**Mus musculus Plpp3 (Phospholipid phosphatase 3)**

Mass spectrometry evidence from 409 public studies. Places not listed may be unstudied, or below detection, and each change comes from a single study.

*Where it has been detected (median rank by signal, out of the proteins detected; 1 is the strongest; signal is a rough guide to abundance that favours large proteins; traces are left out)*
kidney glomerulus  no. 190 of 8800 (1 study)
glomeruli  no. 520 of 9700 (1 study)
glomerular endothelial cells  no. 330 of 4000 (1 study)
pulmonary artery smooth muscle cells  no. 320 of 2200 (1 study)
lymph node fibroblastic reticular cells  no. 390 of 2800 (1 study)
hippocampal neurons  no. 700 of 7300 (2 studies, 540 to 850)
liver endothelial cells  no. 580 of 4100 (1 study)
astrocytes  no. 840 of 6800 (2 studies, 810 to 880)
3T3-L1 adipocytes  no. 570 of 3000 (1 study)
cerebral microvessels  no. 510 of 2300 (1 study)
glomerulus  no. 750 of 4200 (5 studies, 570 to 970)
liver sinusoidal endothelial cells  no. 980 of 6500 (1 study)
corpus callosum  no. 890 of 5100 (2 studies, 780 to 1000)
hypothalamus  no. 980 of 6000 (7 studies, 440 to 2100)
brainstem  no. 960 of 5000 (2 studies, 850 to 1100)
circle of Willis  no. 870 of 4000 (1 study)
neural retina  no. 1100 of 6200 (2 studies, 1100 to 1200)
subcutaneous white adipose tissue  no. 1100 of 6100 (3 studies, 1000 to 1400)
superior mesenteric artery  no. 730 of 2400 (1 study)
hippocampus  no. 980 of 4300 (41 studies, middle half 760 to 1400)
tenocytes  no. 1200 of 6200 (1 study)
cerebral cortex  no. 1200 of 5600 (12 studies, middle half 1100 to 2100)
cortical astrocytes  no. 1000 of 3900 (2 studies, 760 to 1200)
dentate gyrus  no. 1100 of 4700 (1 study)
subcutaneous adipose tissue  no. 1300 of 6200 (2 studies, 1000 to 1600)
suprachiasmatic nucleus  no. 650 of 1500 (1 study)
jejunum  no. 1500 of 7600 (2 studies, 1400 to 1600)
ventral tegmental area  no. 990 of 3200 (1 study)
sciatic nerve  no. 1400 of 6700 (4 studies, 1300 to 1600)
adipose tissue  no. 1400 of 6500 (1 study)
prefrontal cortex  no. 1400 of 5600 (4 studies, 730 to 1900)
visceral adipose tissue  no. 1400 of 6300 (2 studies, 1300 to 1600)
paw skin  no. 1500 of 6900 (2 studies, 1400 to 1700)
cerebellum  no. 1300 of 4500 (10 studies, middle half 950 to 1800)
cortical neurons  no. 1300 of 4700 (5 studies, 850 to 2200)
brain  no. 1400 of 5300 (40 studies, middle half 1000 to 1800)
gonadal white adipocytes  no. 1700 of 7600 (1 study)
embryonic fibroblasts  no. 1600 of 6600 (12 studies, middle half 920 to 2800)
thalamus  no. 1400 of 5200 (2 studies, 1000 to 1800)
thoracic aorta  no. 1800 of 7900 (1 study)
spinal cord  no. 1500 of 5300 (2 studies)
liver-recruited macrophages  no. 1500 of 4600 (1 study)
back skin dermis  no. 930 of 1900 (1 study)
gonadal adipose tissue  no. 1700 of 6400 (1 study)
skin fibroblasts  no. 1600 of 5400 (1 study)
striatum  no. 1600 of 5100 (9 studies, middle half 1200 to 2000)
neural stem cells  no. 1800 of 6500 (2 studies, 1400 to 2200)
cortex  no. 1500 of 4200 (3 studies, 740 to 1600)
forebrain  no. 2000 of 7600 (1 study)
caudate putamen  no. 900 of 1500 (1 study)
cortical GFP-negative cells  no. 1600 of 4700 (1 study)
nucleus accumbens  no. 1000 of 1900 (3 studies, 860 to 1500)
retina  no. 1600 of 4500 (10 studies, middle half 1400 to 2100)
left ventricle  no. 1700 of 4800 (3 studies, 1400 to 2000)
right ventricle  no. 1700 of 4800 (2 studies, 1300 to 2000)
small intestine  no. 1900 of 6000 (2 studies, 1400 to 2400)
hippocampal graft (Homo sapiens with Mus musculus)  no. 2100 of 7600 (1 study)
medial prefrontal cortex  no. 1200 of 2400 (1 study)
cardiomyocytes  no. 1800 of 5500 (1 study)
olfactory bulb  no. 1500 of 3600 (3 studies, 860 to 4100)
podocytes  no. 2200 of 7400 (1 study)
stomach  no. 2200 of 7700 (3 studies, 1900 to 4500)
dentate gyrus granule cell layer  no. 1600 of 3700 (1 study)
spinal cord stem cell cultures  no. 1900 of 4900 (1 study)
skin  no. 1900 of 5100 (2 studies, 1300 to 2500)
aortic root  no. 1300 of 2400 (1 study)
epididymal white adipose tissue  no. 2100 of 6200 (3 studies, 1100 to 2600)
lung  no. 2100 of 6000 (16 studies, middle half 1500 to 2500)
alveolar type 2 cells  no. 1600 of 3700 (1 study)
soleus muscle  no. 1900 of 4800 (5 studies, 1400 to 2800)
hippocampal CA pyramidal cell layer  no. 1700 of 3800 (1 study)
oocytes  no. 1600 of 3600 (2 studies, 1500 to 1800)
hippocampal slice culture  no. 1200 of 1800 (1 study)
dorsal root ganglion  no. 2400 of 7900 (3 studies, 1900 to 2900)
ear dermis  no. 1200 of 2000 (1 study)
brain endothelial cells  no. 2000 of 4900 (4 studies, 1600 to 2200)
Purkinje cells  no. 1500 of 2600 (1 study)
pancreas  no. 2600 of 7400 (2 studies, 2400 to 2900)
liver  no. 2400 of 5700 (50 studies, middle half 1900 to 3100)
brown adipose tissue  no. 2300 of 5300 (6 studies, 1600 to 2800)
kidney tubules  no. 2500 of 6100 (2 studies, 2400 to 2500)
midbrain  no. 2300 of 5100 (1 study)
cortico-hippocampal neurons  no. 2000 of 3800 (1 study)
splenic red pulp macrophages  no. 2600 of 6400 (1 study)
calvarial osteoblasts  no. 2300 of 4800 (1 study)
Hepa 1-6 cells  no. 2900 of 7800 (1 study)
colon  no. 3100 of 8800 (3 studies, 2700 to 3300)
nucleus pulposus  no. 2200 of 4300 (1 study)
C2C12 myotubes  no. 2500 of 5400 (2 studies, 1900 to 3100)
MII oocytes  no. 2500 of 5200 (2 studies, 1900 to 3100)
kidney  no. 2600 of 5800 (19 studies, middle half 1800 to 2700)
aorta  no. 2300 of 4400 (3 studies, 1500 to 2800)
1-cell embryo  no. 1700 of 2500 (1 study)
ovary  no. 2900 of 6900 (2 studies, 2500 to 3300)
BV-2 cells  no. 3100 of 8100 (1 study)
fibroblasts  no. 3100 of 7900 (1 study)
NIH-3T3 cells  no. 2500 of 4900 (3 studies, 1800 to 2500)
pancreatic cancer cells  no. 3000 of 7100 (1 study)
heart left ventricle  no. 2500 of 5100 (2 studies, 2400 to 2700)
embryonic cerebral cortex  no. 2800 of 6200 (2 studies, 2300 to 3300)
heart  no. 2500 of 4800 (14 studies, middle half 2100 to 3000)
late 2-cell embryo  no. 2600 of 5200 (2 studies, 2100 to 3100)
inhibitory forebrain neurons  no. 2200 of 3800 (1 study)
late 1-cell embryo  no. 2700 of 5200 (2 studies, 2200 to 3200)
skeletal muscle  no. 2300 of 3800 (5 studies, 1600 to 2700)
pericytes  no. 2700 of 5000 (1 study)
muscle stem cells  no. 2900 of 5900 (2 studies, 2900 to 3000)
gastrocnemius muscle  no. 2700 of 4700 (2 studies, 2300 to 3200)
spleen  no. 3700 of 8200 (6 studies, 2500 to 5100)
cortical cultures  no. 2600 of 4200 (1 study)
thymus  no. 3600 of 7900 (2 studies, 3500 to 3700)
full-grown oocytes  no. 2500 of 3800 (2 studies, 2200 to 2800)
large intestine  no. 3500 of 7300 (1 study)
testis  no. 3700 of 7800 (2 studies, 3400 to 4000)
embryonic stem cells  no. 3500 of 6800 (3 studies, 2600 to 4600)
bone marrow  no. 3700 of 7600 (2 studies, 3600 to 3900)
intestine  no. 3800 of 7800 (2 studies, 3500 to 4000)
hepatocytes  no. 3600 of 7100 (2 studies, 2900 to 4400)
frontal cortex  no. 3200 of 5400 (2 studies, 2600 to 3900)
neural progenitor cells  no. 3500 of 6300 (1 study)
pancreatic islets  no. 3500 of 5900 (3 studies, 1900 to 4100)
microglia  no. 3600 of 6000 (4 studies, 1700 to 5100)
C2C12 cells  no. 3900 of 7200 (1 study)
primary hepatocytes  no. 3300 of 4900 (2 studies, 3200 to 3400)
spinal cord neural stem cells  no. 3400 of 5400 (1 study)
lung tumor  no. 3500 of 5500 (1 study)
ileum  no. 3700 of 6100 (1 study)
cardiac outflow tract  no. 3900 of 6200 (1 study)
diaphragm  no. 4100 of 6100 (1 study)
bone marrow-derived macrophages  no. 5000 of 8000 (2 studies, 4800 to 5200)
lung fibroblasts  no. 4800 of 7100 (1 study)
somites  no. 5000 of 7500 (1 study)
primary neurons  no. 6200 of 9200 (1 study)

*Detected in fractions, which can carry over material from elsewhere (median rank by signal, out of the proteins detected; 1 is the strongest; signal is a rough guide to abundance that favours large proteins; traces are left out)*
hippocampus, P2 membrane fraction  no. 160 of 2900 (1 study)
brain, extracellular vesicles  no. 210 of 2500 (2 studies, 200 to 230)
testis, extracellular vesicles  no. 110 of 500 (1 study)
cerebral cortex, synaptosomes  no. 580 of 8100 (1 study)
hippocampus, synaptosomes  no. 420 of 4000 (4 studies, 130 to 630)
hippocampus, autophagic vesicles  no. 370 of 1800 (1 study)
neocortex, polysomes  no. 390 of 2000 (1 study)
dermal microvascular endothelial cells, extracellular vesicles  no. 520 of 3300 (1 study)
striatum, synaptic membranes  no. 490 of 2700 (2 studies, 460 to 530)
cerebellum, synaptic membranes  no. 530 of 3000 (1 study)
brain, membranes  no. 610 of 3900 (3 studies, 210 to 1100)
cerebral cortex, synaptic membranes  no. 330 of 1100 (1 study)
forebrain, integral membranes  no. 480 of 1900 (1 study)
brain, synaptoneurosomes  no. 720 of 4300 (1 study)
brain, mitochondria  no. 490 of 1900 (1 study)
tail tendon, soluble fraction  no. 590 of 2600 (1 study)
striatum, synaptosomes  no. 1000 of 7800 (1 study)
small intestinal epithelial cells, membranes  no. 950 of 6400 (1 study)
striatum synaptosomes, synaptosomes  no. 620 of 2500 (1 study)
hippocampus, synaptic membranes  no. 700 of 2900 (1 study)
brown adipocytes, mitochondria  no. 750 of 3200 (1 study)
cerebral cortex, cytosol  no. 1200 of 8200 (1 study)
retina, membranes  no. 880 of 4200 (1 study)
cortical neurons, membranes  no. 620 of 2100 (1 study)
frontal cortex, synaptosomes  no. 770 of 2800 (1 study)
synaptosomes  no. 830 of 3000 (1 study)
hippocampus, cytosol  no. 1400 of 7800 (1 study)
brain microvessels, microvascular fragments  no. 1500 of 9100 (1 study)
prefrontal cortex, synaptic membranes  no. 910 of 3100 (1 study)
cerebral cortex, synaptoneurosomes  no. 2300 of 8600 (1 study)

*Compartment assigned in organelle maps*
plasma membrane  liver

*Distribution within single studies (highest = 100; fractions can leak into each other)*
glomerular endothelial cells 100, podocytes 4, mesangial cells 1
brain 100, kidney 27, liver 19
brain 100, kidney 38, liver 33
brain 100, lung 44, subcutaneous white adipose tissue 41, small intestine 33, down to heart 10
fractions of neural stem cells: nucleus 100, whole 53, cytosol 28

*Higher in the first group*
Compound 27 Elovl1 inhibitor (7 days) vs vehicle — membrane fraction of bone marrow cells from INR leukemic mice co-cultured with bone marrow endothelial cells — 2.1x (n=3)
4 weeks vs 1 week of age — brain of C57BL/6J mice — 2.1x (n=9)
Zbed6 knockout vs wild type — C2C12 mouse myoblast cells — 3.6x
treated vs untreated — distal colon of mice — 1.7x (n=8)
CYLD-deficient vs wild-type, day 3 of reprogramming — mouse embryonic fibroblasts and early iPSC colonies during reprogramming with Yamanaka factors — 2x (n=3)
2i + LIF medium vs serum + LIF medium — 46C mouse embryonic stem cells — 3.6x (n=2)
Ctu1 knockout vs control, both with 50 nM rapamycin — mouse EPP2 pancreatic cancer cells with doxycycline-induced Cas9 — 1.9x (n=5)
50 nM rapamycin (40 h) vs DMSO in Ctu1 knockout cells — mouse EPP2 pancreatic cancer cells with doxycycline-induced Cas9 — 1.7x (n=5)
96 h vs 0 h — mouse embryonic stem cell-derived gastruloids — quantified only in 96 h (n=3)
120 h vs 0 h — mouse embryonic stem cell-derived gastruloids — quantified only in 120 h (n=3)
Rbm20 R636Q knock-in vs wild type — NP-40 soluble fraction of left ventricles of 14-17 week old mice — 1.6x (n=6)
LPS (24 h) vs untreated, in wild type cells — immortalized adult-derived mouse microglial (IMG) cells — 3.4x (n=3)
LPS (24 h) vs untreated, in Kdm5b knockout cells — immortalized adult-derived mouse microglial (IMG) cells — 2.4x (n=3)
Foxn1 overexpression vs GFP control, both in hypoxia — cultured mouse keratinocytes co-cultured with dermal fibroblasts — 5.1x
32 °C vs 37 °C, both in 350 mOsm/l medium — quiescent primary lung fibroblasts from mice, grown to confluence in culture — 1.9x (n=2)
Neisseria OMVs (50 µg/mL, 24 h) vs PBS — mouse macrophages in culture — 3.1x (n=3)
low arginine vs normal arginine medium, both with DMSO — mouse MBEC4 brain microvascular endothelial cells — 2.2x (n=3)
low arginine vs normal arginine medium, both with GCN2iB — mouse MBEC4 brain microvascular endothelial cells — 2.3x (n=3)
day 21 vs day 7 of osteogenic differentiation — matrix vesicles isolated from extracellular matrix of MC3T3-E1 mouse osteoblast cultures — 2.3x (n=3)
tirapazamine-resistant subline (kept in 5 µM tirapazamine) vs parental line — mouse MH22a hepatoma cells — 1.4x (n=3)
APP NL-G-F knock-in vs wild type, 12 months old — CD11b-positive microglia isolated from cerebrum of mice — 2.2x (n=3)
Cln3Δex7/8 homozygous vs control, at 12 months of age — acutely isolated (CD11b MACS) microglia from mice — 2.2x (n=4)
postnatal day 5 vs day 2 — oocytes isolated from mouse ovaries — quantified only in P5 (n=6)
postnatal day 10 vs day 5 — oocytes isolated from mouse ovaries — 2.2x (n=6)
siRNA knockdown vs negative control siRNA — cultured NG2-positive pericytes from mouse skin — 1.8x (n=3)
8 weeks vs 4 weeks of age — spleen of C57BL/6J mice — 1.6x (n=10)
glutamatergic neuron-specific Fbxo7 knockout vs wild type — synaptic membrane fraction from striatum of mice — 2.2x (n=3)

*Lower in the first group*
low-quality vs standard-quality feeder layer, medium at 6 h — conditioned medium of lethally irradiated mouse 3T3-J2 fibroblast feeder cells — 6.3x (n=3)
low-quality vs standard-quality feeder layer, medium at 16 h — conditioned medium of lethally irradiated mouse 3T3-J2 fibroblast feeder cells — 2.6x (n=3)
wild-type C. rodentium-attached cells (6 dpi) vs uninfected — EpCAM+ colonic epithelial cells sorted from distal colon of C57BL/6 mice — 1.6x (n=3)
C. rodentium-attached vs non-attached cells, wild-type infection at 6 dpi — EpCAM+ colonic epithelial cells sorted from distal colon of C57BL/6 mice — 2.3x (n=3)
Hpb infection (day 14) vs naive, in control mice — duodenum of adult MCPT5WT x ST2f/f littermate control mice — 1.8x (n=4)
Hpb infection (day 14) vs naive, in mast cell ST2 cKO mice — duodenum of adult MCPT5Cre x ST2f/f mast cell ST2 conditional knockout mice — 1.9x (n=4)
day 3 vs day 0 of reprogramming, wild-type — mouse embryonic fibroblasts and early iPSC colonies during reprogramming with Yamanaka factors — 3.9x (n=3)
day 3 vs day 0 of reprogramming, CYLD-deficient — mouse embryonic fibroblasts and early iPSC colonies during reprogramming with Yamanaka factors — 2.9x (n=3)
Sindbis-eGFP vector (72 h) vs PBS injection — organotypic hippocampal slice cultures from C57BL/6 mouse pups — 1.8x (n=6)
Kdm5b knockout pool vs wild type, both with LPS for 24 h — immortalized adult-derived mouse microglial (IMG) cells — 1.7x (n=3)
hepatocyte Tsc1 knockout with RagA GTP vs wild type — livers of adult female mice after 24 h fasting — 1.7x (n=4)
hepatocyte-specific Atg7 knockout vs control — cytoplasmic fraction of livers from 3-month-old C57BL/6 mice — 2.6x
LPS plus insulin vs saline control — lung of adult male C57BL/6 mice — quantified only in control (n=3)
bleomycin-induced fibrosis at day 28 vs healthy day 0 — lung tissue of mice — 1.8x (n=4)
bleomycin (21 days) vs PBS, in wild type — lung of adult C57BL/6J mice — 1.4x (n=3)
Tmed6 knockdown vs control — mouse MIN6 pancreatic beta-cells — 1.7x (n=4)
4F mini-oocytes (day 21) vs in vivo fully grown oocytes — oocyte-like cells (mini-oocytes) induced in culture from mouse embryonic stem cells vs fully grown oocytes collected from ovaries of mice — 2.2x (n=3)
8F mini-oocytes (day 21) vs in vivo fully grown oocytes — oocyte-like cells (mini-oocytes) induced in culture from mouse embryonic stem cells vs fully grown oocytes collected from ovaries of mice — 2x (n=3)
valinomycin vs vehicle — mouse NIH-3T3 fibroblasts — 3.9x (n=3)
postnatal day 15 vs day 10 — oocytes isolated from mouse ovaries — 2x (n=6)
14-week-old vs 4-week-old females — paw skin (dermis and epidermis) of C57BL/6J mice — 1.6x (n=4)
24 h 2D culture of primary hepatocytes vs whole liver — primary hepatocytes isolated from liver of adult male C57BL/6NTac mice and 2D-cultured vs liver of adult male C57BL/6NTac mice — 1.9x (n=8)
ERK inhibitor (24 h) vs DMSO — primary myoblasts isolated from mouse gastrocnemius muscle and expanded in culture — 2.2x (n=3)
smooth muscle-specific LRP1 knockout vs wild type — superior mesenteric artery of 14-week-old mice — 2x (n=4)

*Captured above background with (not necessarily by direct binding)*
astrocyte TurboID endfoot pull-down vs tdTomato control pull-down, both LPS-injected — streptavidin pull-downs of biotinylated proteins from isolated cortical blood vessels of adult mice with astrocyte-specific AAV expression — quantified only in TurboID LPS (n=3)
FZD4-BioID pull-down vs GFP-BioID pull-down — streptavidin pull-downs of V5-FZD4-BioID from mouse bEnd.3 brain endothelial cells vs streptavidin pull-downs of GFP-BioID from mouse bEnd.3 brain endothelial cells — 3.3x (n=2)
light irradiation (100 mA) vs no light — biotin-labeled proteins enriched from mouse cerebellum after in vivo photo-proximity labeling with GRID2 nanobody Nb381-DBF and labeling reagent 2 — quantified only in light 100 mA (n=2)
AMPK-alpha pull-down vs normal IgG pull-down, after sham injury — immunoprecipitates from lysed sciatic dorsal root ganglia of adult mice — 44x (n=2)
AMPK-alpha pull-down vs normal IgG pull-down, after sciatic nerve axotomy — immunoprecipitates from lysed sciatic dorsal root ganglia of adult mice — 16x (n=2)
LysoTag lysosome IP vs mock IP — anti-HA pull-downs from homozygous VPS35 D620N knock-in mouse embryonic fibroblasts — 4.6x (n=6)

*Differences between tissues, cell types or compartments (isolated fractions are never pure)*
isolated brain endothelial cells vs full brain tissue — Mus musculus — 1.9x lower (n=4)
GFP-positive interneurons vs GFP-negative cells, both sham — Mus musculus — 1.6x lower (n=6)
dorsal spinal cord vs dorsal root ganglia — Mus musculus — 1.6x higher (n=6)
kidney vs brain — Mus musculus — 3.7x lower (n=2)
kidney vs brain — Mus musculus — 2.7x lower (n=2)
liver vs brain — Mus musculus — 5.2x lower (n=2)
liver vs brain — Mus musculus — 3.1x lower (n=2)
lung vs liver, ZT7 — Mus musculus nuclear extract — 3x higher (n=3)
lung vs liver, ZT10 — Mus musculus nuclear extract — 5.1x higher (n=3)
mesangial cells vs endothelial cells — Mus musculus — 80x lower (n=5)
nucleus vs whole cell input — mouse neural stem cells — 1.9x higher (n=4)
nucleus vs cytosol — mouse neural stem cells — 3.5x higher (n=4)
podocytes vs endothelial cells — Mus musculus — 25x lower (n=5)

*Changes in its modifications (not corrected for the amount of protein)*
S19 phosphorylation (Q99JY8): dexamethasone vs untreated, both insulin-stimulated — mouse 3T3-L1 adipocytes differentiated in culture — 2.2x lower (n=4)
S19 phosphorylation (Q99JY8): TNF vs untreated, both insulin-stimulated — mouse 3T3-L1 adipocytes differentiated in culture — 2.6x higher (n=4)
S19 phosphorylation (Q99JY8): dexamethasone vs untreated, both unstimulated — mouse 3T3-L1 adipocytes differentiated in culture — 2.9x lower (n=4)
S19 phosphorylation (Q99JY8): HBSS starvation (1 h) vs fed DMEM, in ULK1-re-expressing cells — ULK1/ULK2 double knockout mouse embryonic fibroblasts — 2.8x lower (n=5)
S19 phosphorylation (Q99JY8): pilocarpine-induced status epilepticus vs mock treatment, both 24 h after, diazepam given to both — hippocampus of adult male C57BL/6N mice — 1.4x higher (n=4)
S19 phosphorylation (Q99JY8): day 3 vs day 1 after plating, wild-type Erk1 — mouse NIH3T3 cell clones stably expressing human Erk1 — 3.6x lower (n=3)
S19 phosphorylation (Q99JY8): day 3 vs day 1 after plating, Erk1 R84H — mouse NIH3T3 cell clones stably expressing human Erk1 — 1.9x lower (n=3)
S19 phosphorylation (Q99JY8): day 3 vs day 1 after plating, Erk1 R84S — mouse NIH3T3 cell clones stably expressing human Erk1 — 2.7x lower (n=3)
S298 phosphorylation (Q99JY8): insulin (100 nM, 10 min) vs no insulin, in control cells — mouse 3T3-L1 adipocytes differentiated in culture — 1.8x higher (n=6)
S298 phosphorylation (Q99JY8): dexamethasone vs untreated, both insulin-stimulated — mouse 3T3-L1 adipocytes differentiated in culture — 2.1x lower (n=4)
Y4 phosphotyrosine (Q99JY8): Fgfr2 lacking exon 18 vs full-length Fgfr2 — mouse NMuMG mammary epithelial cells stably expressing the indicated construct — 2.8x lower (n=3)